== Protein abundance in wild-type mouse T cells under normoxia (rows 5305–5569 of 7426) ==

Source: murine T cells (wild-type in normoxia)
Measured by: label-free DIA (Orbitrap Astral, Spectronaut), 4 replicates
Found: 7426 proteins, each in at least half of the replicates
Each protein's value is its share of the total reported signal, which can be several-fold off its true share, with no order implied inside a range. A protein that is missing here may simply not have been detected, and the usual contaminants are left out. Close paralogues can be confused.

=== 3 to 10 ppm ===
Abtb2, Ankyrin repeat and BTB/POZ domain-containing protein 2 [Q7TQI7]
Acd, Adrenocortical dysplasia protein [Q5EE38]
Actr6, Actin-related protein 6 [Q9D864]
Adnp2, Activity-dependent neuroprotector homeobox protein 2 [Q8CHC8]
Aifm2, Ferroptosis suppressor protein 1 [Q8BUE4]
Anapc13, Anaphase-promoting complex subunit 13 [Q8R034]
Ankrd39, Ankyrin repeat domain-containing protein 39 [Q9D2X0]
Ankrd46, Ankyrin repeat domain-containing protein 46 [Q8BTZ5]
Ap4b1, AP-4 complex subunit beta-1 [Q9WV76]
Arfip2, Arfaptin-2 [Q8K221]
Arl2bp, ADP-ribosylation factor-like protein 2-binding protein [Q9D385]
Armh3, Armadillo-like helical domain-containing protein 3 [Q6PD19]
Atg4a, Cysteine protease ATG4A [Q8C9S8]
Atn1, Atrophin-1 [O35126]
Atpaf1, ATP synthase mitochondrial F1 complex assembly factor 1 [Q811I0]
Atxn1, Ataxin-1 [P54254]
Bloc1s3, Biogenesis of lysosome-related organelles complex 1 subunit 3 [Q5U5M8]
Borcs6, BLOC-1-related complex subunit 6 [Q9D6W8]
Brip1, Fanconi anemia group J protein homolog [Q5SXJ3]
Bspry, B box and SPRY domain-containing protein [Q80YW5]
C1galt1, Glycoprotein-N-acetylgalactosamine 3-beta-galactosyltransferase 1 [Q9JJ06]
C1galt1c1, C1GALT1-specific chaperone 1 [Q9JMG2]
Calhm6, Calcium homeostasis modulator protein 6 [Q8C9E8]
Ccdc92, Coiled-coil domain-containing protein 92 [Q8VDN4]
Cd244, Natural killer cell receptor 2B4 [Q07763]
Cd68, Macrosialin [P31996]
Cdc37l1, Hsp90 co-chaperone Cdc37-like 1 [Q9CZP7]
Cdk19, Cyclin-dependent kinase 19 [Q8BWD8]
Cdpf1, Cysteine-rich DPF motif domain-containing protein 1 [Q8R3A2]
Celsr3, Cadherin EGF LAG seven-pass G-type receptor 3 [Q91ZI0]
Cep131, Centrosomal protein of 131 kDa [Q62036]
Cep152, Centrosomal protein of 152 kDa [A2AUM9]
Cep76, Centrosomal protein of 76 kDa [Q0VEJ0]
Cers6, Ceramide synthase 6 [Q8C172]
Chchd7, Coiled-coil-helix-coiled-coil-helix domain-containing protein 7 [Q8K2Q5]
Cir1, Corepressor interacting with RBPJ 1 [Q9DA19]
Cnep1r1, Nuclear envelope phosphatase-regulatory subunit 1 [Q3UJ81]
Coq7, NADPH-dependent 3-demethoxyubiquinone 3-hydroxylase, mitochondrial [P97478]
Cox15, Heme A synthase COX15 [Q8BJ03]
D3Ertd751e, UPF0462 protein C4orf33 homolog [Q8BGN2]
Dcun1d3, DCN1-like protein 3 [Q8K0V2]
Derl2, Derlin-2 [Q8BNI4]
Dgke, Diacylglycerol kinase epsilon [Q9R1C6]
Dus1l, tRNA-dihydrouridine(16/17) synthase [NAD(P)(+)]-like [Q8C2P3]
Ebag9, Receptor-binding cancer antigen expressed on SiSo cells [Q9D0V7]
Edem1, ER degradation-enhancing alpha-mannosidase-like protein 1 [Q925U4]
Edem3, ER degradation-enhancing alpha-mannosidase-like protein 3 [Q2HXL6]
Eef1akmt4-Ece2, EEF1AKMT4-ECE2 readthrough transcript protein [P0DPD9]
Emc6, ER membrane protein complex subunit 6 [Q9CQW0]
Epg5, Ectopic P granules protein 5 homolog [Q80TA9]
Faap100, Fanconi anemia core complex-associated protein 100 [A2ACJ2]
Farp1, FERM, ARHGEF and pleckstrin domain-containing protein 1 [F8VPU2]
Fbxo28, F-box only protein 28 [Q8BIG4]
Fdx2, Ferredoxin-2, mitochondrial [Q9CPW2]
Flywch1, FLYWCH-type zinc finger-containing protein 1 [Q8CI03]
Foxj3, Forkhead box protein J3 [Q8BUR3]
Foxp4, Forkhead box protein P4 [Q9DBY0]
Fry, Protein furry homolog [E9Q8I9]
Gatc, Glutamyl-tRNA(Gln) amidotransferase subunit C, mitochondrial [Q8CBY0]
Gemin8, Gem-associated protein 8 [Q8BHE1]
Gfod1, Glucose-fructose oxidoreductase domain-containing protein 1 [Q3UHD2]
Gigyf1, GRB10-interacting GYF protein 1 [Q99MR1]
Gnptab, N-acetylglucosamine-1-phosphotransferase subunits alpha/beta [Q69ZN6]
Gnptg, N-acetylglucosamine-1-phosphotransferase subunit gamma [Q6S5C2]
Gon4l, GON-4-like protein [Q9DB00]
Gon7, EKC/KEOPS complex subunit GON7 [P0C8B4]
Gpld1, Phosphatidylinositol-glycan-specific phospholipase D [O70362]
Gpt2, Alanine aminotransferase 2 [Q8BGT5]
Gse1, Genetic suppressor element 1 [Q3U3C9]
Hmces, Abasic site processing protein HMCES [Q8R1M0]
Hook1, Protein Hook homolog 1 [Q8BIL5]
Hook2, Protein Hook homolog 2 [Q7TMK6]
Hps5, BLOC-2 complex member HPS5 [P59438]
Hs2st1, Heparan sulfate 2-O-sulfotransferase 1 [Q8R3H7]
Idua, Alpha-L-iduronidase [P48441]
Ino80c, INO80 complex subunit C [Q8BHA0]
Ipo13, Importin-13 [Q8K0C1]
Irf5, Interferon regulatory factor 5 [P56477]
Irgq, Immunity-related GTPase family Q protein [Q8VIM9]
Isg15, Ubiquitin-like protein ISG15 [Q64339]
Jmjd1c, Probable JmjC domain-containing histone demethylation protein 2C [Q69ZK6]
Katnal2, Katanin p60 ATPase-containing subunit A-like 2 [Q9D3R6]
Kctd10, BTB/POZ domain-containing adapter for CUL3-mediated RhoA degradation protein 3 [Q922M3]
Kdm1b, Lysine-specific histone demethylase 1B [Q8CIG3]
Kdm2b, Lysine-specific demethylase 2B [Q6P1G2]
Kif13a, Kinesin-like protein KIF13A [Q9EQW7]
Kif1c, Kinesin-like protein KIF1C [O35071]
Klhl6, Kelch-like protein 6 [Q6V595]
Klhl9, Kelch-like protein 9 [Q6ZPT1]
Kptn, KICSTOR complex protein kaptin [Q8VCX6]
Kyat1, Kynurenine--oxoglutarate transaminase 1 [Q8BTY1]
Leng1, Leukocyte receptor cluster member 1 homolog [Q9DB98]
Lhpp, Phospholysine phosphohistidine inorganic pyrophosphate phosphatase [Q9D7I5]
Lias, Lipoyl synthase, mitochondrial [Q99M04]
Lin9, Protein lin-9 homolog [Q8C735]
Lrr1, Leucine-rich repeat protein 1 [D3YY91]
Lta, Lymphotoxin-alpha [P09225]
Macir, Macrophage immunometabolism regulator [Q8VEB3]
Man1a2, Mannosyl-oligosaccharide 1,2-alpha-mannosidase IB [P39098]
Map3k5, Mitogen-activated protein kinase kinase kinase 5 [O35099]
Map9, Microtubule-associated protein 9 [Q3TRR0]
Mapk7, Mitogen-activated protein kinase 7 [Q9WVS8]
Mcf2l, Guanine nucleotide exchange factor DBS [Q64096]
Mcl1, Induced myeloid leukemia cell differentiation protein Mcl-1 homolog [P97287]
Mcrs1, Microspherule protein 1 [Q99L90]
Med21, Mediator of RNA polymerase II transcription subunit 21 [Q9CQ39]
Med28, Mediator of RNA polymerase II transcription subunit 28 [Q920D3]
Mettl17, Ribosome assembly protein METTL17, mitochondrial [Q3U2U7]
Mettl23, Histone-arginine methyltransferase METTL23 [A2AA28]
Mga, MAX gene-associated protein [A2AWL7]
Mgme1, Mitochondrial genome maintenance exonuclease 1 [Q9CXC3]
Micall1, MICAL-like protein 1 [Q8BGT6]
Mitd1, MIT domain-containing protein 1 [Q8VDV8]
Mlf2, Myeloid leukemia factor 2 [Q99KX1]
Mnt, Max-binding protein MNT [O08789]
Mon1b, Vacuolar fusion protein MON1 homolog B [Q8BMQ8]
Mpp7, MAGUK p55 subfamily member 7 [Q8BVD5]
Mrps21, Small ribosomal subunit protein bS21m [P58059]
Mrs2, Magnesium transporter MRS2 homolog, mitochondrial [Q5NCE8]
Msh3, DNA mismatch repair protein Msh3 [P13705]
Mthfsd, Methenyltetrahydrofolate synthase domain-containing protein [Q3URQ7]
Mtmr14, Phosphatidylinositol-3,5-bisphosphate 3-phosphatase MTMR14 [Q8VEL2]
Mtnd5, NADH-ubiquinone oxidoreductase chain 5 [P03921]
Myo5b, Unconventional myosin-Vb [P21271]
N4bp2l2, NEDD4-binding protein 2-like 2 [Q8JZS6]
Nab1, NGFI-A-binding protein 1 [Q61122]
Narf, Nuclear prelamin A recognition factor [Q9CYQ7]
Ncoa7, Nuclear receptor coactivator 7 [Q6DFV7]
Ndst1, Bifunctional heparan sulfate N-deacetylase/N-sulfotransferase 1 [Q3UHN9]
Ndufaf3, NADH dehydrogenase [ubiquinone] 1 alpha subcomplex assembly factor 3 [Q9JKL4]
Nmnat1, Nicotinamide/nicotinic acid mononucleotide adenylyltransferase 1 [Q9EPA7]
Nopchap1, NOP protein chaperone 1 [Q9CX66]
Npat, Protein NPAT [Q8BMA5]
Nsun6, tRNA (cytosine(72)-C(5))-methyltransferase NSUN6 [Q7TS68]
Odf2, Outer dense fiber protein 2 [A3KGV1]
P10404, MLV-related proviral Env polyprotein
Pacc1, Proton-activated chloride channel [Q9D771]
Pank3, Pantothenate kinase 3 [Q8R2W9]
Pank4, 4'-phosphopantetheine phosphatase [Q80YV4]
Papolg, Poly(A) polymerase gamma [Q6PCL9]
Parl, Presenilin-associated rhomboid-like protein, mitochondrial [Q5XJY4]
Pced1b, PC-esterase domain-containing protein 1B [Q8BGX1]
Pdcd2l, Programmed cell death protein 2-like [Q8C5N5]
Pdzd11, PDZ domain-containing protein 11 [Q9CZG9]
Phkb, Phosphorylase b kinase regulatory subunit beta [Q7TSH2]
Phykpl, 5-phosphohydroxy-L-lysine phospho-lyase [Q8R1K4]
Pik3r5, Phosphoinositide 3-kinase regulatory subunit 5 [Q5SW28]
Pikfyve, 1-phosphatidylinositol 3-phosphate 5-kinase [Q9Z1T6]
Pip4p1, Type 1 phosphatidylinositol 4,5-bisphosphate 4-phosphatase [Q3TWL2]
Pip4p2, Type 2 phosphatidylinositol 4,5-bisphosphate 4-phosphatase [Q9CZX7]
Plin2, Perilipin-2 [P43883]
Plscr3, Phospholipid scramblase 3 [Q9JIZ9]
Poglut3, Protein O-glucosyltransferase 3 [G5E897]
Polr3e, DNA-directed RNA polymerase III subunit RPC5 [Q9CZT4]
Polr3g, DNA-directed RNA polymerase III subunit RPC7 [Q6NXY9]
Polrmt, DNA-directed RNA polymerase, mitochondrial [Q8BKF1]
Pot1, Protection of telomeres protein 1 [Q91WC1]
Prdm10, PR domain zinc finger protein 10 [Q3UTQ7]
Prkd3, Serine/threonine-protein kinase D3 [Q8K1Y2]
Proser1, Proline and serine-rich protein 1 [Q5PRE5]
Psmb5, Proteasome subunit beta type-5 [O55234]
Pter, N-acetyltaurine hydrolase [Q60866]
Ptpn12, Tyrosine-protein phosphatase non-receptor type 12 [P35831]
Ptpra, Receptor-type tyrosine-protein phosphatase alpha [P18052]
Ptpre, Receptor-type tyrosine-protein phosphatase epsilon [P49446]
Ptprj, Receptor-type tyrosine-protein phosphatase eta [Q64455]
Pus3, tRNA pseudouridine(38/39) synthase [Q9JI38]
Pusl1, tRNA pseudouridine synthase-like 1 [A2ADA5]
Q80X32, UPF0461 protein C5orf24 homolog
Q8VCE4, Uncharacterized protein C9orf40 homolog
Rab19, Ras-related protein Rab-19 [P35294]
Rab43, Ras-related protein Rab-43 [Q8CG50]
Rad17, Cell cycle checkpoint protein RAD17 [Q6NXW6]
Ralb, Ras-related protein Ral-B [Q9JIW9]
Ralgapa1, Ral GTPase-activating protein subunit alpha-1 [Q6GYP7]
Rbm15b, Putative RNA-binding protein 15B [Q6PHZ5]
Rbm43, RNA-binding protein 43 [Q99J64]
Rchy1, RING finger and CHY zinc finger domain-containing protein 1 [Q9CR50]
Rdh13, Retinol dehydrogenase 13 [Q8CEE7]
Recql4, ATP-dependent DNA helicase Q4 [Q75NR7]
Retreg2, Reticulophagy regulator 2 [Q6NS82]
Rgs19, Regulator of G-protein signaling 19 [Q9CX84]
Rnf128, E3 ubiquitin-protein ligase RNF128 [Q9D304]
Rnf13, E3 ubiquitin-protein ligase RNF13 [O54965]
Rpain, RPA-interacting protein [Q9CWY9]
Rpap2, Putative RNA polymerase II subunit B1 CTD phosphatase Rpap2 [Q8VC34]
Rpp21, Ribonuclease P protein subunit p21 [Q8R040]
Rttn, Rotatin [Q8R4Y8]
Rxra, Retinoic acid receptor RXR-alpha [P28700]
S1pr4, Sphingosine 1-phosphate receptor 4 [Q9Z0L1]
Scap, Sterol regulatory element-binding protein cleavage-activating protein [Q6GQT6]
Scnm1, Sodium channel modifier 1 [Q8K136]
Sdr39u1, Epimerase family protein SDR39U1 [Q5M8N4]
Senp6, Sentrin-specific protease 6 [Q6P7W0]
Sft2d3, Vesicle transport protein SFT2C [Q9CSV6]
Sfxn3, Sideroflexin-3 [Q91V61]
Sirt5, NAD-dependent protein deacylase sirtuin-5, mitochondrial [Q8K2C6]
Ska3, SKA complex subunit 3 [Q8C263]
Slc27a1, Long-chain fatty acid transport protein 1 [Q60714]
Slc33a1, Acetyl-coenzyme A transporter 1 [Q99J27]
Slc35f2, Solute carrier family 35 member F2 [Q7TML3]
Slc38a1, Sodium-coupled neutral amino acid symporter 1 [Q8K2P7]
Slc38a10, Solute carrier family 38 member 10 [Q5I012]
Slc39a10, Zinc transporter ZIP10 [Q6P5F6]
Slco4a1, Solute carrier organic anion transporter family member 4A1 [Q8K078]
Snx20, Sorting nexin-20 [Q9D2Y5]
Soat2, Sterol O-acyltransferase 2 [O88908]
Sos1, Son of sevenless homolog 1 [Q62245]
Spata13, Spermatogenesis-associated protein 13 [Q5DU57]
Spint2, Kunitz-type protease inhibitor 2 [Q9WU03]
Ssh2, Protein phosphatase Slingshot homolog 2 [Q5SW75]
St14, Suppressor of tumorigenicity 14 protein homolog [P56677]
Stard5, StAR-related lipid transfer protein 5 [Q9EPQ7]
Stk11, Serine/threonine-protein kinase STK11 [Q9WTK7]
Sumf1, Formylglycine-generating enzyme [Q8R0F3]
Syce2, Synaptonemal complex central element protein 2 [Q505B8]
Sytl3, Synaptotagmin-like protein 3 [Q99N48]
Tab2, TGF-beta-activated kinase 1 and MAP3K7-binding protein 2 [Q99K90]
Taf8, Transcription initiation factor TFIID subunit 8 [Q9EQH4]
Taf9, Transcription initiation factor TFIID subunit 9 [Q8VI33]
Tank, TRAF family member-associated NF-kappa-B activator [P70347]
Tbc1d4, TBC1 domain family member 4 [Q8BYJ6]
Tdg, G/T mismatch-specific thymine DNA glycosylase [P56581]
Timmdc1, Complex I assembly factor TIMMDC1, mitochondrial [Q8BUY5]
Tjp2, Tight junction protein 2 [Q9Z0U1]
Tm7sf3, Transmembrane 7 superfamily member 3 [Q9CRG1]
Tmem106b, Transmembrane protein 106B [Q80X71]
Tmem201, Transmembrane protein 201 [A2A8U2]
Tmem222, Transmembrane protein 222 [Q8BVA2]
Tmem230, Transmembrane protein 230 [Q8CIB6]
Tmem59, Transmembrane protein 59 [Q9QY73]
Tnip2, TNFAIP3-interacting protein 2 [Q99JG7]
Tnrc6c, Trinucleotide repeat-containing gene 6C protein [Q3UHC0]
Tpcn1, Two pore calcium channel protein 1 [Q9EQJ0]
Tprg1l, Tumor protein p63-regulated gene 1-like protein [Q9DBS2]
Trac, T-cell receptor alpha chain constant [P01849]
Traf7, E3 ubiquitin-protein ligase TRAF7 [Q922B6]
Trim35, E3 ubiquitin-protein ligase TRIM35 [Q8C006]
Trmt10a, tRNA methyltransferase 10 homolog A [Q8C1Z8]
Trpc4ap, Short transient receptor potential channel 4-associated protein [Q9JLV2]
Tsc2, Tuberin [Q61037]
Tsen2, tRNA-splicing endonuclease subunit Sen2 [Q6P7W5]
Tubal3, Tubulin alpha chain-like 3 [Q3UX10]
Twsg1, Twisted gastrulation protein homolog 1 [Q9EP52]
Ulk3, Serine/threonine-protein kinase ULK3 [Q3U3Q1]
Urgcp, Up-regulator of cell proliferation [Q5NCI0]
Uxs1, UDP-glucuronic acid decarboxylase 1 [Q91XL3]
Vezt, Vezatin [Q3ZK22]
Vps37c, Vacuolar protein sorting-associated protein 37C [Q8R105]
Vti1a, Vesicle transport through interaction with t-SNAREs homolog 1A [O89116]
Wdr59, GATOR2 complex protein WDR59 [Q8C0M0]
Wls, Protein wntless homolog [Q6DID7]
Xaf1, XIAP-associated factor 1 [Q5NBU8]
Yju2b, Probable splicing factor YJU2B [Q9D516]
Zbtb33, Transcriptional regulator Kaiso [Q8BN78]
Zcchc2, Zinc finger CCHC domain-containing protein 2 [Q69ZB8]
Zcchc4, rRNA N(6)-adenosine-methyltransferase ZCCHC4 [Q8BKW4]
Zfp62, Zinc finger protein 62 [Q8C827]
Zfx, Zinc finger X-chromosomal protein [P17012]
Znf24, Zinc finger protein 24 [Q91VN1]
Znf281, Zinc finger protein 281 [Q99LI5]
Znf346, Zinc finger protein 346 [Q9R0B7]
Znf451, E3 SUMO-protein ligase ZNF451 [Q8C0P7]
Znf609, Zinc finger protein 609 [Q8BZ47]
Znf787, Zinc finger protein 787 [Q8BIF9]